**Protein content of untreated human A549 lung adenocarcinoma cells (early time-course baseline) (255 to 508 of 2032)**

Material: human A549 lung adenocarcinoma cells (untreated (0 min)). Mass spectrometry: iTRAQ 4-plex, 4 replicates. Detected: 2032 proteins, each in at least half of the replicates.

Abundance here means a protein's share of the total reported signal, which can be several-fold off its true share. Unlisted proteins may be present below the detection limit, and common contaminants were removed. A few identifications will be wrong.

| Gene | Protein | Amount (%) |
| --- | --- | --- |
| HSPA2 | Heat shock-related 70 kDa protein 2 | 0.094 |
| RPS9 | Small ribosomal subunit protein uS4 | 0.094 |
| AKR1C3 | Aldo-keto reductase family 1 member C3 | 0.094 |
| RPS2 | Small ribosomal subunit protein uS5 | 0.094 |
| CAND1 | Cullin-associated NEDD8-dissociated protein 1 | 0.094 |
| DNAJA1 | DnaJ homolog subfamily A member 1 | 0.093 |
| EEF1B2 | Elongation factor 1-beta | 0.093 |
| CCT6A | T-complex protein 1 subunit zeta | 0.093 |
| RPL11 | Large ribosomal subunit protein uL5 | 0.093 |
| RPLP0/RPLP0P6 | Large ribosomal subunit protein uL10 | 0.093 |
| CLIC1 | Chloride intracellular channel protein 1 | 0.092 |
| NONO | Non-POU domain-containing octamer-binding protein | 0.092 |
| RUVBL1 | RuvB-like 1 | 0.091 |
| KYNU | Kynureninase | 0.091 |
| SSB | Lupus La protein | 0.091 |
| G3BP1 | Ras GTPase-activating protein-binding protein 1 | 0.091 |
| GSPT1 | Eukaryotic peptide chain release factor GTP-binding subunit ERF3A | 0.091 |
| CAP1 | Adenylyl cyclase-associated protein 1 | 0.091 |
| RAC1/RAC3/RAC2 | Ras-related C3 botulinum toxin substrate 1 | 0.091 |
| ILF3 | Interleukin enhancer-binding factor 3 | 0.091 |
| PRKCSH | Glucosidase 2 subunit beta | 0.09 |
| LUC7L2 | Putative RNA-binding protein Luc7-like 2 | 0.09 |
| MYL12A/MYL12B | Myosin regulatory light chain 12A | 0.089 |
| NAMPT | Nicotinamide phosphoribosyltransferase | 0.089 |
| CAVIN1 | Caveolae-associated protein 1 | 0.089 |
| TRIM28 | Transcription intermediary factor 1-beta | 0.088 |
| SQOR | Sulfide:quinone oxidoreductase, mitochondrial | 0.088 |
| CTNNA1 | Catenin alpha-1 | 0.088 |
| ACAT1 | Acetyl-CoA acetyltransferase, mitochondrial | 0.088 |
| S100A10 | Protein S100-A10 | 0.088 |
| PGAM1 | Phosphoglycerate mutase 1 | 0.087 |
| RDX | Radixin | 0.087 |
| SRSF3 | Serine/arginine-rich splicing factor 3 | 0.087 |
| ANP32B | Acidic leucine-rich nuclear phosphoprotein 32 family member B | 0.085 |
| PFAS | Phosphoribosylformylglycinamidine synthase | 0.085 |
| RANBP1 | Ran-specific GTPase-activating protein | 0.085 |
| HNRNPA0 | Heterogeneous nuclear ribonucleoprotein A0 | 0.084 |
| PSMC1 | 26S proteasome regulatory subunit 4 | 0.083 |
| MAPRE1 | Microtubule-associated protein RP/EB family member 1 | 0.083 |
| TBCB | Tubulin-folding cofactor B | 0.083 |
| PLIN3 | Perilipin-3 | 0.082 |
| SEPTIN9 | Septin-9 | 0.082 |
| IDH1 | Isocitrate dehydrogenase [NADP] cytoplasmic | 0.082 |
| RPL14 | Large ribosomal subunit protein eL14 | 0.082 |
| UQCRC2 | Cytochrome b-c1 complex subunit 2, mitochondrial | 0.081 |
| TARS1 | Threonine--tRNA ligase 1, cytoplasmic | 0.081 |
| CAPRIN1 | Caprin-1 | 0.081 |
| PSMC6 | 26S proteasome regulatory subunit 10B | 0.081 |
| CHCHD3 | MICOS complex subunit MIC19 | 0.08 |
| RPL8 | Large ribosomal subunit protein uL2 | 0.08 |
| RAB1A | Ras-related protein Rab-1A | 0.08 |
| EIF4G1 | Eukaryotic translation initiation factor 4 gamma 1 | 0.08 |
| H2AC6/H2AC25/H2AC4 | Histone H2A type 1-C | 0.08 |
| PSMA1 | Proteasome subunit alpha type-1 | 0.08 |
| HNRNPA3 | Heterogeneous nuclear ribonucleoprotein A3 | 0.08 |
| KRT19 | Keratin, type I cytoskeletal 19 | 0.08 |
| RCN1 | Reticulocalbin-1 | 0.08 |
| CPNE3 | Copine-3 | 0.079 |
| RPL19 | Large ribosomal subunit protein eL19 | 0.079 |
| CBR1 | Carbonyl reductase [NADPH] 1 | 0.079 |
| ST13/ST13P4/ST13P5 | Hsc70-interacting protein | 0.078 |
| NSFL1C | NSFL1 cofactor p47 | 0.078 |
| TRAP1 | Heat shock protein 75 kDa, mitochondrial | 0.078 |
| HINT1 | Adenosine 5'-monophosphoramidase HINT1 | 0.078 |
| CAV1 | Caveolin-1 | 0.078 |
| SF3A1 | Splicing factor 3A subunit 1 | 0.078 |
| CD44 | CD44 antigen | 0.077 |
| CAD | Multifunctional protein CAD | 0.077 |
| SNRNP200 | U5 small nuclear ribonucleoprotein 200 kDa helicase | 0.077 |
| GART | Trifunctional purine biosynthetic protein adenosine-3 | 0.077 |
| GANAB | Neutral alpha-glucosidase AB | 0.076 |
| ECHS1 | Enoyl-CoA hydratase, mitochondrial | 0.076 |
| GSTP1 | Glutathione S-transferase P | 0.076 |
| PSMC2 | 26S proteasome regulatory subunit 7 | 0.076 |
| PSMA3 | Proteasome subunit alpha type-3 | 0.076 |
| EIF3C/EIF3CL | Eukaryotic translation initiation factor 3 subunit C | 0.076 |
| PPP1CA | Serine/threonine-protein phosphatase PP1-alpha catalytic subunit | 0.075 |
| CACYBP | Calcyclin-binding protein | 0.075 |
| MYL6 | Myosin light polypeptide 6 | 0.075 |
| TNPO1 | Transportin-1 | 0.075 |
| SEPTIN7 | Septin-7 | 0.075 |
| TPM2 | Tropomyosin beta chain | 0.075 |
| TMPO | Lamina-associated polypeptide 2, isoform alpha | 0.075 |
| ETFB | Electron transfer flavoprotein subunit beta | 0.075 |
| MARS1 | Methionine--tRNA ligase, cytoplasmic | 0.075 |
| DPYSL2 | Dihydropyrimidinase-related protein 2 | 0.074 |
| HNRNPUL1 | Heterogeneous nuclear ribonucleoprotein U-like protein 1 | 0.074 |
| BASP1 | Brain acid soluble protein 1 | 0.074 |
| RPS10 | Small ribosomal subunit protein eS10 | 0.073 |
| UBA2 | SUMO-activating enzyme subunit 2 | 0.073 |
| RPL18 | Large ribosomal subunit protein eL18 | 0.073 |
| ALCAM | CD166 antigen | 0.073 |
| TXNRD1 | Thioredoxin reductase 1, cytoplasmic | 0.073 |
| ATIC | Bifunctional purine biosynthesis protein ATIC | 0.073 |
| RPS16 | Small ribosomal subunit protein uS9 | 0.073 |
| TPR | Nucleoprotein TPR | 0.072 |
| GSTO1 | Glutathione S-transferase omega-1 | 0.072 |
| RBM14 | RNA-binding protein 14 | 0.072 |
| SET/SETSIP | Protein SET | 0.072 |
| ATP5F1B | ATP synthase F(1) complex subunit beta, mitochondrial | 0.072 |
| HDLBP | Vigilin | 0.072 |
| ILF2 | Interleukin enhancer-binding factor 2 | 0.072 |
| ARCN1 | Coatomer subunit delta | 0.071 |
| PPA1 | Inorganic pyrophosphatase | 0.071 |
| SNRNP70 | U1 small nuclear ribonucleoprotein 70 kDa | 0.071 |
| FABP5 | Fatty acid-binding protein 5 | 0.071 |
| SSRP1 | FACT complex subunit SSRP1 | 0.07 |
| PEBP1 | Phosphatidylethanolamine-binding protein 1 | 0.07 |
| SF3B1 | Splicing factor 3B subunit 1 | 0.07 |
| RPL27A | Large ribosomal subunit protein uL15 | 0.07 |
| GSR | Glutathione reductase, mitochondrial | 0.07 |
| CAPZB | F-actin-capping protein subunit beta | 0.07 |
| RPS14 | Small ribosomal subunit protein uS11 | 0.07 |
| FBL | rRNA 2'-O-methyltransferase fibrillarin | 0.07 |
| EIF3B | Eukaryotic translation initiation factor 3 subunit B | 0.07 |
| VPS35 | Vacuolar protein sorting-associated protein 35 | 0.069 |
| HUWE1 | E3 ubiquitin-protein ligase HUWE1 | 0.069 |
| RTRAF | RNA transcription, translation and transport factor protein | 0.069 |
| YARS1 | Tyrosine--tRNA ligase, cytoplasmic | 0.068 |
| PDLIM1 | PDZ and LIM domain protein 1 | 0.068 |
| MCM4 | DNA replication licensing factor MCM4 | 0.068 |
| EFTUD2 | 116 kDa U5 small nuclear ribonucleoprotein component | 0.068 |
| EIF4A1 | Eukaryotic initiation factor 4A-I | 0.068 |
| NUDC | Nuclear migration protein nudC | 0.068 |
| IGF2BP1 | Insulin-like growth factor 2 mRNA-binding protein 1 | 0.068 |
| H1-3 | Histone H1.3 | 0.067 |
| KHDRBS1 | KH domain-containing, RNA-binding, signal transduction-associated protein 1 | 0.067 |
| NASP | Nuclear autoantigenic sperm protein | 0.067 |
| AHNAK2 | Protein AHNAK2 | 0.067 |
| UBE2N/UBE2NL | Ubiquitin-conjugating enzyme E2 N | 0.067 |
| CAPZA1 | F-actin-capping protein subunit alpha-1 | 0.066 |
| H2AC14/H2AC12/H2AJ/… | Histone H2A type 1-J | 0.066 |
| CNN2 | Calponin-2 | 0.066 |
| ATP1A1/ATP1A3 | Sodium/potassium-transporting ATPase subunit alpha-1 | 0.066 |
| DLD | Dihydrolipoyl dehydrogenase, mitochondrial | 0.066 |
| VDAC2 | Non-selective voltage-gated ion channel VDAC2 | 0.066 |
| LMNB2 | Lamin-B2 | 0.066 |
| SERPINB1 | Leukocyte elastase inhibitor | 0.066 |
| EEF1D | Elongation factor 1-delta | 0.066 |
| ACTR3 | Actin-related protein 3 | 0.066 |
| ATP5PD | ATP synthase peripheral stalk subunit d, mitochondrial | 0.065 |
| RPL24 | Large ribosomal subunit protein eL24 | 0.065 |
| RAB11B/RAB11A | Ras-related protein Rab-11B | 0.065 |
| PSMD13 | 26S proteasome non-ATPase regulatory subunit 13 | 0.065 |
| MRPL12 | Large ribosomal subunit protein bL12m | 0.065 |
| RPL10A | Large ribosomal subunit protein uL1 | 0.065 |
| TXNDC5 | Thioredoxin domain-containing protein 5 | 0.065 |
| BCAP31 | B-cell receptor-associated protein 31 | 0.065 |
| EIF4H | Eukaryotic translation initiation factor 4H | 0.064 |
| SOD1 | Superoxide dismutase [Cu-Zn] | 0.064 |
| IPO5 | Importin-5 | 0.064 |
| EIF3L | Eukaryotic translation initiation factor 3 subunit L | 0.064 |
| PDLIM7 | PDZ and LIM domain protein 7 | 0.064 |
| SRSF6 | Serine/arginine-rich splicing factor 6 | 0.064 |
| SF3B2 | Splicing factor 3B subunit 2 | 0.064 |
| ABCE1 | ATP-binding cassette sub-family E member 1 | 0.063 |
| CCAR2 | Cell cycle and apoptosis regulator protein 2 | 0.063 |
| PSMC4 | 26S proteasome regulatory subunit 6B | 0.063 |
| GLS | Glutaminase kidney isoform, mitochondrial | 0.063 |
| CDC42 | Cell division control protein 42 homolog | 0.063 |
| ELAVL1 | ELAV-like protein 1 | 0.063 |
| RPL13A | Large ribosomal subunit protein uL13 | 0.062 |
| PSMD11 | 26S proteasome non-ATPase regulatory subunit 11 | 0.062 |
| MYO1C | Unconventional myosin-Ic | 0.062 |
| SFN | 14-3-3 protein sigma | 0.062 |
| STOML2 | Stomatin-like protein 2, mitochondrial | 0.062 |
| RPL34 | Large ribosomal subunit protein eL34 | 0.062 |
| PSMD3 | 26S proteasome non-ATPase regulatory subunit 3 | 0.062 |
| H2AZ2/H2AZ1 | Histone H2A.V | 0.062 |
| RPS27A/UBA52/UBB/… | Ubiquitin-ribosomal protein eS31 fusion protein | 0.061 |
| RPS25 | Small ribosomal subunit protein eS25 | 0.061 |
| ATP5PO | ATP synthase peripheral stalk subunit OSCP, mitochondrial | 0.061 |
| MACROH2A1 | Core histone macro-H2A.1 | 0.061 |
| TPM3 | Tropomyosin alpha-3 chain | 0.06 |
| ZYX | Zyxin | 0.06 |
| EEF1A2 | Elongation factor 1-alpha 2 | 0.06 |
| GMPS | GMP synthase [glutamine-hydrolyzing] | 0.06 |
| RALY | RNA-binding protein Raly | 0.06 |
| RAP1B/RAP1A/RAP1BL | Ras-related protein Rap-1b | 0.06 |
| SEPTIN2 | Septin-2 | 0.059 |
| HMGB2 | High mobility group protein B2 | 0.059 |
| EIF4B | Eukaryotic translation initiation factor 4B | 0.059 |
| RPS17 | Small ribosomal subunit protein eS17 | 0.059 |
| RPL27 | Large ribosomal subunit protein eL27 | 0.058 |
| USP5 | Ubiquitin carboxyl-terminal hydrolase 5 | 0.058 |
| HNRNPDL | Heterogeneous nuclear ribonucleoprotein D-like | 0.058 |
| CALU | Calumenin | 0.058 |
| APMAP | Adipocyte plasma membrane-associated protein | 0.057 |
| AHSA1 | Activator of 90 kDa heat shock protein ATPase homolog 1 | 0.057 |
| HMGB3 | High mobility group protein B3 | 0.057 |
| SERPINH1 | Serpin H1 | 0.057 |
| PRDX3 | Thioredoxin-dependent peroxide reductase, mitochondrial | 0.057 |
| ACADVL | Very long-chain specific acyl-CoA dehydrogenase, mitochondrial | 0.057 |
| RPL21 | Large ribosomal subunit protein eL21 | 0.057 |
| PRPF8 | Pre-mRNA-processing-splicing factor 8 | 0.057 |
| H2BC21/H2BC3/H2BC17/… | Histone H2B type 2-E | 0.057 |
| TFRC | Transferrin receptor protein 1 | 0.057 |
| TOP1 | DNA topoisomerase 1 | 0.056 |
| GLUD1/GLUD2 | Glutamate dehydrogenase 1, mitochondrial | 0.056 |
| ACTR2 | Actin-related protein 2 | 0.056 |
| MCM6 | DNA replication licensing factor MCM6 | 0.056 |
| AIFM1 | Apoptosis-inducing factor 1, mitochondrial | 0.056 |
| MCM3 | DNA replication licensing factor MCM3 | 0.055 |
| SUMO2 | Small ubiquitin-related modifier 2 | 0.055 |
| HMGA1 | High mobility group protein HMG-I/HMG-Y | 0.055 |
| RPS15A | Small ribosomal subunit protein uS8 | 0.055 |
| TRIM25 | E3 ubiquitin/ISG15 ligase TRIM25 | 0.055 |
| PTGES3 | Prostaglandin E synthase 3 | 0.055 |
| PTMA | Prothymosin alpha | 0.055 |
| COPG1 | Coatomer subunit gamma-1 | 0.054 |
| BCAM | Basal cell adhesion molecule | 0.054 |
| NIT2 | Omega-amidase NIT2 | 0.054 |
| KPNA2 | Importin subunit alpha-1 | 0.054 |
| DDX39B | Spliceosome RNA helicase DDX39B | 0.054 |
| CAST | Calpastatin | 0.054 |
| CS | Citrate synthase, mitochondrial | 0.054 |
| UBE2M | NEDD8-conjugating enzyme Ubc12 | 0.054 |
| RPL37 | Large ribosomal subunit protein eL37 | 0.053 |
| KARS1 | Lysine--tRNA ligase | 0.053 |
| TIMM50 | Mitochondrial import inner membrane translocase subunit TIM50 | 0.053 |
| UQCRC1 | Cytochrome b-c1 complex subunit 1, mitochondrial | 0.053 |
| TGFBI | Transforming growth factor-beta-induced protein ig-h3 | 0.053 |
| EIF4G2 | Eukaryotic translation initiation factor 4 gamma 2 | 0.053 |
| TBCA | Tubulin-specific chaperone A | 0.053 |
| FUS | RNA-binding protein FUS | 0.052 |
| XPO1 | Exportin-1 | 0.052 |
| TPT1 | Translationally-controlled tumor protein | 0.052 |
| MCM5 | DNA replication licensing factor MCM5 | 0.052 |
| ITGAV | Integrin alpha-V | 0.052 |
| TOMM70 | Mitochondrial import receptor subunit TOM70 | 0.052 |
| PSMA6 | Proteasome subunit alpha type-6 | 0.052 |
| H1-2 | Histone H1.2 | 0.052 |
| ANXA11 | Annexin A11 | 0.052 |
| CTNND1 | Catenin delta-1 | 0.052 |
| PSME3 | Proteasome activator complex subunit 3 | 0.052 |
| DYNLL1 | Dynein light chain 1, cytoplasmic | 0.051 |
| DDX17 | Probable ATP-dependent RNA helicase DDX17 | 0.051 |
| GLOD4 | Glyoxalase domain-containing protein 4 | 0.051 |
| COPB2 | Coatomer subunit beta' | 0.051 |
| SNRPB2 | U2 small nuclear ribonucleoprotein B'' | 0.051 |
| LTA4H | Leukotriene A-4 hydrolase | 0.051 |
| NDUFA4 | Cytochrome c oxidase subunit NDUFA4 | 0.051 |
| SKP1 | S-phase kinase-associated protein 1 | 0.051 |
| ADAR | Double-stranded RNA-specific adenosine deaminase | 0.051 |
| SHMT2 | Serine hydroxymethyltransferase, mitochondrial | 0.05 |
| CSDE1 | Cold shock domain-containing protein E1 | 0.05 |
| CRIP1 | Cysteine-rich protein 1 | 0.05 |
| METAP2 | Methionine aminopeptidase 2 | 0.05 |
| TMED10 | Transmembrane emp24 domain-containing protein 10 | 0.05 |
| SFXN1 | Sideroflexin-1 | 0.05 |
| EIF2S1 | Eukaryotic translation initiation factor 2 subunit 1 | 0.05 |
| COX5A | Cytochrome c oxidase subunit 5A, mitochondrial | 0.05 |
| RPL23 | Large ribosomal subunit protein uL14 | 0.049 |
| TCOF1 | Treacle protein | 0.049 |